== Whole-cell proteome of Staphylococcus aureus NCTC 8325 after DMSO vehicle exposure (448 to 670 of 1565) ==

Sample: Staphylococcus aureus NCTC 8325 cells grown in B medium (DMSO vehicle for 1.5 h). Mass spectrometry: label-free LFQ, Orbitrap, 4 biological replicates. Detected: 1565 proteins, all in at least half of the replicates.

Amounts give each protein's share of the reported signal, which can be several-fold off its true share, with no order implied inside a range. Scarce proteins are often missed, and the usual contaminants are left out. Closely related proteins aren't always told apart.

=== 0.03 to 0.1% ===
Gene,Accession,Description
accD,Q2FXM6,Acetyl-coenzyme A carboxylase carboxyl transferase subunit beta
argR,Q2FY49,Arginine repressor
dnaJ,Q2FXZ3,Chaperone protein DnaJ
femA,Q2FYR2,Aminoacyltransferase FemA
groES,Q2FWN3,Co-chaperonin GroES
hemC,O34090,Porphobilinogen deaminase
hprK,Q2G045,HPr kinase/phosphorylase
hslO,Q2G0Q9,33 kDa chaperonin
murF,Q2FWH4,UDP-N-acetylmuramoyl-tripeptide--D-alanyl-D-alanine ligase
murT,Q2FWZ9,Lipid II isoglutaminyl synthase (glutamine-hydrolyzing) subunit MurT
pcrA,Q53727,ATP-dependent DNA helicase PcrA
purL,Q2FZJ0,Phosphoribosylformylglycinamidine synthase subunit PurL
pyrC,Q2FZ74,Dihydroorotase
SAOUHSC_00362,Q2G0Z9,NDxxF motif lipoprotein
SAOUHSC_00864,Q2FZX1,DUF86 domain-containing protein
SAOUHSC_00893,Q2FZU7,"FMN oxidoreductase, putative"
SAOUHSC_01323,Q2FYV1,Cof-type HAD-IIB family hydrolase
SAOUHSC_01338,Q2FYT7,UPF0154 protein SAOUHSC_01338
SAOUHSC_01623,Q2FY43,Biotin carboxylase
SAOUHSC_01732,Q2FXV0,Iron-sulfur cluster regulator IscR
SAOUHSC_02460,Q2FW57,NADP-dependent oxidoreductase domain-containing protein
SAOUHSC_02690,Q2G1U8,ZinT domain-containing protein
SAOUHSC_02791,Q2FVC2,8-oxo-dGTP diphosphatase
sarX,Q2G0D1,HTH-type transcriptional regulator SarX

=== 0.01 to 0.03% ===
Gene,Protein id,Description
accA,Q2FXM7,Acetyl-coenzyme A carboxylase carboxyl transferase subunit alpha
addA,Q2FZT5,ATP-dependent helicase/nuclease subunit A
aldH1,Q2FWX9,"4,4'-diaponeurosporen-aldehyde dehydrogenase"
apt,Q2FXU0,Adenine phosphoribosyltransferase
aroA,Q05615,3-phosphoshikimate 1-carboxyvinyltransferase
azo1,Q2G0L7,FMN-dependent NADPH-azoreductase
azoR,Q2G1F2,FMN-dependent NADH:quinone oxidoreductase
coaBC,Q2G268,Coenzyme A biosynthesis bifunctional protein CoaBC
coaE,Q2FXP1,Dephospho-CoA kinase
cshB,Q2FY15,DEAD-box ATP-dependent RNA helicase CshB
dagK,Q2FWZ2,Diacylglycerol kinase
dinG,Q2FYH5,3'-5' exonuclease DinG
drp35,Q2FUS8,Lactonase drp35
era,Q2FY06,GTPase Era
esaA,Q2G188,Type VII secretion system accessory factor EsaA
fabZ,Q2FWF5,3-hydroxyacyl-[acyl-carrier-protein] dehydratase FabZ
fni,Q2FVR9,Isopentenyl-diphosphate delta-isomerase
folE2,Q2G0L1,GTP cyclohydrolase FolE2
ftsY,Q2FZ48,Signal recognition particle receptor FtsY
gatD,Q2FX00,Lipid II isoglutaminyl synthase (glutamine-hydrolyzing) subunit GatD
glcB,Q2FV87,PTS system glucoside-specific EIICBA component
glmU,Q2G0S3,Bifunctional protein GlmU
gpmA,Q2FVK8,"2,3-bisphosphoglycerate-dependent phosphoglycerate mutase"
hisS,Q2FXU4,Histidine--tRNA ligase
hly,Q2G1X0,Alpha-hemolysin
lipM,Q2FY37,Octanoyltransferase LipM
map,Q2FX05,Methionine aminopeptidase
menD,Q2FZL7,2-succinyl-5-enolpyruvyl-6-hydroxy-3-cyclohexene-1-carboxylate synthase
mfd,Q2G0R8,Transcription-repair-coupling factor
miaB,Q2FZ02,tRNA-2-methylthio-N(6)-dimethylallyladenosine synthase
mnmA,Q2FXV6,tRNA-specific 2-thiouridylase MnmA
mnmG,Q2FUQ3,tRNA uridine 5-carboxymethylaminomethyl modification enzyme MnmG
msrA2,P0A086,Peptide methionine sulfoxide reductase MsrA 2
msrR,Q7BHL7,Regulatory protein MsrR
mtlD,Q2FW96,Mannitol-1-phosphate 5-dehydrogenase
murB,Q2G069,UDP-N-acetylenolpyruvoylglucosamine reductase
murE,Q2FZP6,UDP-N-acetylmuramoyl-L-alanyl-D-glutamate--L-lysine ligase
mutS,Q2FYZ9,DNA mismatch repair protein MutS
nusB,Q2FY45,Transcription antitermination protein NusB
parE,Q2FYS5,DNA topoisomerase 4 subunit B
pgcA,Q2FVC1,Phosphoglucomutase
prfC,Q2FZP4,Peptide chain release factor 3
proC,Q2FY68,Pyrroline-5-carboxylate reductase
purD,Q2FZI5,Phosphoribosylamine--glycine ligase
purE,Q2FZJ5,N5-carboxyaminoimidazole ribonucleotide mutase
purM,Q2FZI8,Phosphoribosylformylglycinamidine cyclo-ligase
pyrR,Q2FZ77,Bifunctional protein PyrR
rbfA,Q2G2Q4,Ribosome-binding factor A
rbsK,Q2G1A6,Ribokinase
rnr,Q2G024,Ribonuclease R
rny,Q2FZ08,Ribonuclease Y
rpmI,Q2FXQ0,Large ribosomal subunit protein bL35
rpoY,Q2FZG8,DNA-directed RNA polymerase subunit epsilon
rpsU,Q2FXZ7,Small ribosomal subunit protein bS21
rqcH,Q2G1U1,Rqc2 homolog RqcH
saeR,Q2G2G2,Response regulator SaeR
saeS,Q2G2U1,Histidine protein kinase SaeS
SAOUHSC_00049,Q2G1Q4,DNA2/NAM7 helicase-like C-terminal domain-containing protein
SAOUHSC_00162,Q2G1G2,Type I restriction enzyme endonuclease subunit
SAOUHSC_00195,Q2G1D0,Probable acetyl-CoA acyltransferase
SAOUHSC_00275,Q2G2Q8,Cytosolic protein
SAOUHSC_00277,Q2G2Q6,TIGR01741 family protein
SAOUHSC_00311,Q2G144,PTS EIIB type-2 domain-containing protein
SAOUHSC_00333,Q2G1V4,"ABC transporter, ATP-binding protein, putative"
SAOUHSC_00349,Q2G112,Single-stranded DNA-binding protein
SAOUHSC_00357,Q2G104,HTH cro/C1-type domain-containing protein
SAOUHSC_00406,Q2G0W8,Cytosolic protein
SAOUHSC_00438,Q2G0T9,"Alpha,alpha-phosphotrehalase"
SAOUHSC_00444,Q2G0T4,Nucleoid-associated protein SAOUHSC_00444
SAOUHSC_00452,Q2G229,Protein from nitrogen regulatory protein P-II (GLNB) family
SAOUHSC_00480,Q2G0R6,Nucleotide pyrophosphohydrolase
SAOUHSC_00501,Q2G0P9,NupC/NupG family nucleoside CNT transporter
SAOUHSC_00513,Q2G2M3,Putative TrmH family tRNA/rRNA methyltransferase
SAOUHSC_00538,Q2G0M2,"Haloacid dehalogenase-like hydrolase, putative"
SAOUHSC_00550,Q2G0L0,Bacillithiol biosynthesis deacetylase BshB2
SAOUHSC_00555,Q2G0K5,"Hydrolase, haloacid dehalogenase-like"
SAOUHSC_00584,Q2G0I1,LXG domain-containing protein
SAOUHSC_00607,Q2G0G2,Cytosolic protein
SAOUHSC_00613,Q2G0F6,"Iron compound ABC transporter, substrate-binding protein, putative"
SAOUHSC_00616,Q2G0F3,AB hydrolase-1 domain-containing protein
SAOUHSC_00658,Q2G0E8,phosphoenolpyruvate--glycerone phosphotransferase
SAOUHSC_00710,Q2G2U0,N-acetylglucosamine-6-phosphate deacetylase
SAOUHSC_00712,Q2G2T8,NADP-dependent oxidoreductase domain-containing protein
SAOUHSC_00749,Q2G071,Fe/B12 periplasmic-binding domain-containing protein
SAOUHSC_00756,Q2G065,Glycerate kinase
SAOUHSC_00787,Q2G039,Nucleotide-binding protein SAOUHSC_00787
SAOUHSC_00792,Q2G035,Epimerase family protein SAOUHSC_00792
SAOUHSC_00819,Q2G009,Cold shock protein CspA
SAOUHSC_00838,Q2FZZ6,DUF1963 domain-containing protein
SAOUHSC_00844,Q2FZZ0,Lipoprotein
SAOUHSC_00866,Q2FZW9,"D-isomer specific 2-hydroxyacid dehydrogenase, NAD binding domain protein"
SAOUHSC_00873,Q2FZW2,NIF system FeS cluster assembly NifU C-terminal domain-containing protein
SAOUHSC_00909,Q2FZT1,Cof-type HAD-IIB family hydrolase
SAOUHSC_00941,Q2G200,UPF0738 protein SAOUHSC_00941
SAOUHSC_00942,Q2G204,GTP diphosphokinase
SAOUHSC_00958,Q2FZP2,Serine protease HtrA-like
SAOUHSC_00964,Q2FZN6,DUF2187 domain-containing protein
SAOUHSC_00972,Q2FZM8,Uncharacterized protein
SAOUHSC_01026,Q2FZH8,Class I SAM-dependent rRNA methyltransferase
SAOUHSC_01027,Q2FZH7,DUF697 domain-containing protein
SAOUHSC_01055,Q2G2G4,"Inositol monophosphatase family protein, putative"
SAOUHSC_01071,Q2FZF9,"Glycerophosphoryl diester phosphodiesterase, putative"
SAOUHSC_01107,Q2FZC5,Non-canonical purine NTP pyrophosphatase
SAOUHSC_01120,Q2G1X1,Uncharacterized protein
SAOUHSC_01163,Q2FZ78,Pseudouridine synthase
SAOUHSC_01187,Q2FZ64,Serine/threonine-protein kinase PrkC
SAOUHSC_01214,Q2FZ39,Ribosome biogenesis GTPase A
SAOUHSC_01249,Q2G2Q2,Riboflavin biosynthesis protein
SAOUHSC_01255,Q2FZ16,Peptidase M16 C-terminal domain-containing protein
SAOUHSC_01256,Q2FZ15,Insulinase family protein
SAOUHSC_01264,Q2FZ07,Uncharacterized protein
SAOUHSC_01265,Q2FZ06,TIGR00282 family metallophosphoesterase
SAOUHSC_01282,Q2FYZ0,Glutathione peroxidase
SAOUHSC_01317,Q2FYV7,NERD domain-containing protein
SAOUHSC_01324,Q2FYV0,Uncharacterized protein
SAOUHSC_01336,Q2FYT9,UPF0291 protein SAOUHSC_01336
SAOUHSC_01346,Q2FYT0,"Glycine betaine transporter, putative"
SAOUHSC_01349,Q2FYS7,Uncharacterized protein SAOUHSC_01349
SAOUHSC_01434,Q2FYK6,Dihydrofolate reductase
SAOUHSC_01455,Q2FYJ0,Dynamin N-terminal domain-containing protein
SAOUHSC_01460,Q2FYI6,THUMP domain-containing protein
SAOUHSC_01487,Q2FYG5,"Menaquinone biosynthesis methyltransferase, putative"
SAOUHSC_01496,Q2FYF5,(d)CMP kinase
SAOUHSC_01575,Q2FY89,Helix-turn-helix domain protein
SAOUHSC_01576,Q2FY88,Exonuclease family
SAOUHSC_01580,Q2FY84,Phi PVL ORF 30-like protein
SAOUHSC_01584,Q2FY81,Uncharacterized protein
SAOUHSC_01587,Q2FY78,Pseudouridine synthase
SAOUHSC_01604,Q2FY61,VOC domain-containing protein
SAOUHSC_01606,Q2FY59,"Peptidase T, putative"
SAOUHSC_01611,Q2FY54,Dihydrolipoamide acetyltransferase component of pyruvate dehydrogenase complex
SAOUHSC_01612,Q2FY53,Pyruvate dehydrogenase E1 component subunit beta
SAOUHSC_01613,Q2FY52,2-oxoisovalerate dehydrogenase subunit alpha
SAOUHSC_01622,Q2FY44,Uncharacterized protein
SAOUHSC_01644,Q2FY29,Metallo-beta-lactamase domain-containing protein
SAOUHSC_01652,Q2FY21,Penicillin-binding protein 3
SAOUHSC_01661,Q2FY13,tRNA (Adenine-N(1))-methyltransferase
SAOUHSC_01664,Q2FY10,"Putative pyruvate, phosphate dikinase regulatory protein"
SAOUHSC_01673,Q2FY01,PhoH-like protein
SAOUHSC_01679,Q2FXZ6,Threonylcarbamoyladenosine tRNA methylthiotransferase MtaB
SAOUHSC_01698,Q2FXY2,CRM domain-containing protein
SAOUHSC_01719,Q2FXW2,UPF0473 protein SAOUHSC_01719
SAOUHSC_01742,Q2FXU1,GTP pyrophosphokinase
SAOUHSC_01759,Q2FXS6,Cell shape-determining protein MreC
SAOUHSC_01816,Q2FXL9,Uncharacterized peptidase SAOUHSC_01816
SAOUHSC_01821,Q2FXL4,DNA methylase adenine-specific domain-containing protein
SAOUHSC_01828,Q2FXK7,GAF domain protein
SAOUHSC_01882,Q2FXG5,Serine aminopeptidase S33 domain-containing protein
SAOUHSC_01895,Q2FXF4,
SAOUHSC_01933,Q2FXD0,site-specific DNA-methyltransferase (adenine-specific)
SAOUHSC_01969,Q2G2T0,YtxH domain-containing protein
SAOUHSC_01975,Q2G2S7,Calcineurin-like phosphoesterase domain-containing protein
SAOUHSC_01982,Q2FX95,RNA pseudouridylate synthase
SAOUHSC_02014,Q2G2H1,Cytosolic protein
SAOUHSC_02043,Q2FX56,"Phage head protein, putative"
SAOUHSC_02084,Q2FX22,"Phage repressor protein, putative"
SAOUHSC_02087,Q2FX19,Conserved hypothetical phage protein
SAOUHSC_02092,Q2FX14,"Aminopeptidase PepS, putative"
SAOUHSC_02093,Q2FX13,UPF0435 protein SAOUHSC_02093
SAOUHSC_02121,Q2FWY6,CamS family sex pheromone protein
SAOUHSC_02134,Q2G234,Nitric oxide synthase oxygenase
SAOUHSC_02143,Q2FWX8,Uncharacterized protein SAOUHSC_02143
SAOUHSC_02241,Q2FWP0,Uncharacterized leukocidin-like protein 1
SAOUHSC_02355,Q2FWE4,UPF0340 protein SAOUHSC_02355
SAOUHSC_02372,Q2FWC6,DUF2750 domain-containing protein
SAOUHSC_02396,Q2FWA2,Cof-type HAD-IIB family hydrolase
SAOUHSC_02406,Q2FW93,YbbR-like domain-containing protein
SAOUHSC_02465,Q2FW52,Uncharacterized hydrolase SAOUHSC_02465
SAOUHSC_02544,Q2FVX8,Molybdenum cofactor biosynthesis protein B
SAOUHSC_02574,Q2G1W0,"6-phosphogluconate dehydrogenase, decarboxylating"
SAOUHSC_02579,Q2FVW3,FAD-binding domain-containing protein
SAOUHSC_02583,Q2FVV8,"Transcriptional regulator, putative"
SAOUHSC_02600,Q2FVU2,Activator of Hsp90 ATPase homologue 1/2-like C-terminal domain-containing protein
SAOUHSC_02619,Q2FVS3,ABC transporter domain-containing protein
SAOUHSC_02627,Q2G2W3,Alpha/beta hydrolase fold-3 domain-containing protein
SAOUHSC_02630,Q2G2W5,p-hydroxybenzoic acid efflux pump subunit AaeA-like beta-barrel domain-containing protein
SAOUHSC_02665,Q2FVN7,Pyridoxamine 5'-phosphate oxidase N-terminal domain-containing protein
SAOUHSC_02666,Q2FVN6,DUF4889 domain-containing protein
SAOUHSC_02680,Q2FVM2,"Nitrate reductase, beta subunit"
SAOUHSC_02790,Q2FVC3,DUF3427 domain-containing protein
SAOUHSC_02827,Q2FVA6,Uncharacterized protein
SAOUHSC_02900,Q2FV39,Uncharacterized hydrolase SAOUHSC_02900
SAOUHSC_02909,Q2FV30,Dihydroorotate dehydrogenase (quinone)
SAOUHSC_02935,Q2FV08,HTH-type transcriptional regulator
SAOUHSC_02976,Q2G223,Mannose-6-phosphate isomerase
SAOUHSC_02980,Q2G220,Isochorismatase-like domain-containing protein
SAOUHSC_03022,Q2FUS9,UPF0312 protein SAOUHSC_03022
sdrC,Q2G0L5,Serine-aspartate repeat-containing protein C
sepF,Q2FZ86,Cell division protein SepF
smc,Q2FZ49,Chromosome partition protein Smc
srrB,Q2FY80,Sensor protein SrrB
ssaA,Q2FV55,Staphylococcal secretory antigen SsaA
tagH,Q2G2L1,Teichoic acids export ATP-binding protein TagH
thyA,Q2FYK5,Thymidylate synthase
topA,Q2FZ32,DNA topoisomerase 1
udk,Q2FXW6,Uridine kinase
uvrA,Q2G046,UvrABC system protein A
vraR,Q2FX09,Response regulator protein VraR
xpt,Q2G0Y9,Xanthine phosphoribosyltransferase